**Gallus gallus Mitochondrial import receptor subunit TOM34 (TOMM34)**

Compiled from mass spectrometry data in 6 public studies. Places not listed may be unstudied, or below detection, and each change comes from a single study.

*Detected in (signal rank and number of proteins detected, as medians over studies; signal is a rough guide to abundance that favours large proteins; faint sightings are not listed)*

  DT40 cells [rank 1100 of 4100 (1 study)]
  midbrain [rank 1700 of 5800 (1 study)]
  chondrogenic micromass culture [rank 3000 of 5900 (1 study)]
  brain [rank 3400 of 6300 (1 study)]
  liver [rank 3200 of 5300 (1 study)]

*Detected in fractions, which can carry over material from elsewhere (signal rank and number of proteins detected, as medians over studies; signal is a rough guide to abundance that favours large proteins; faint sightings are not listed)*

  DT40 cells, chromatin [rank 1100 of 4200 (1 study)]

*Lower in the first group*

  chondrogenic micromass cultures from chicken embryonic limb bud chondroprogenitor cells; day 15 vs day 1 of chondrogenic culture: 2.1-fold (n=3)
  chondrogenic micromass cultures from chicken embryonic limb bud chondroprogenitor cells; day 6 vs day 1 of chondrogenic culture: quantified only in Day 1 (n=3)

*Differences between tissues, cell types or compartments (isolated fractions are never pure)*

  Gallus gallus embryo cells; migrasomes (collagen) vs cell body: 2.5-fold lower (n=3)
  Gallus gallus embryo cells; migrasomes (trypsin) vs cell body: 2.3-fold lower (n=2)